Title: CTHT_0017430 Casein kinase substrate phosphoprotein PP28 domain-containing protein, Chaetomium thermophilum [G0S2J3]

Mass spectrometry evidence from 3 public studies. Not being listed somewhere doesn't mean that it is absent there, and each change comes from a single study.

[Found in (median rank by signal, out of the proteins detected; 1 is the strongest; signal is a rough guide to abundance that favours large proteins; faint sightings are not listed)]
- cultured cells [#2900 of 5000 (1 study)]

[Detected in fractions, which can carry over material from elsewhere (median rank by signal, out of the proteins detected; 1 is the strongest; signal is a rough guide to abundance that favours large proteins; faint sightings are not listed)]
- cultured cells, high-molecular-weight SEC fractions [#380 of 3000 (1 study)]

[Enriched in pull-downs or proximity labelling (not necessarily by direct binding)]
- SND3-TwinStrep/CCDC47-FLAG pull-down vs wild-type control pull-down, both in the ribosome-pellet fraction [ribosome-pellet fraction of anti-FLAG pull-downs from Chaetomium thermophilum membranes]: quantified only in SND3/CCDC47 pellet (n=4)